Mcm3ap, Germinal-center associated nuclear protein in Rattus norvegicus [A0A0G2JV99]

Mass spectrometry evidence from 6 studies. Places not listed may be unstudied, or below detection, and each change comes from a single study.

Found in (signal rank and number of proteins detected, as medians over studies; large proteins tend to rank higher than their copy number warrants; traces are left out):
  heart primordium — no. 2300 of 7200 (1 study)
  primitive heart tube — no. 2900 of 7100 (1 study)
  R28 cells — no. 2500 of 4200 (1 study)
  NR8383 cells — no. 3400 of 6000 (1 study)
  INS-1E cells — no. 4800 of 10000 (1 study)
  neurointermediate lobe of pituitary — no. 4700 of 7000 (1 study)

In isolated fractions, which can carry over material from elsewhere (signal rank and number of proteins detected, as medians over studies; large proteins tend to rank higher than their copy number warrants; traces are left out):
  INS-1E cells, nucleus — no. 740 of 9300 (1 study)

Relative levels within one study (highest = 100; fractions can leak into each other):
  fractions of INS-1E cells: nucleus 100, whole 4, membranes 1, cytoplasm 1

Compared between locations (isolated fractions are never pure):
  cytoplasm vs total lysate, in Rattus norvegicus INS-1E cells: 5.4× lower (n=3)
  membrane fraction vs total lysate, in Rattus norvegicus INS-1E cells: 4.5× lower (n=3)
  nucleus vs total lysate, in Rattus norvegicus INS-1E cells: 21× higher (n=3)

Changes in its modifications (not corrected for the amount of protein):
  S420 phosphorylation (D3ZTA3): aripiprazole vs untreated, in differentiated rat L6 myotubes: quantified only in aripiprazole (n=4)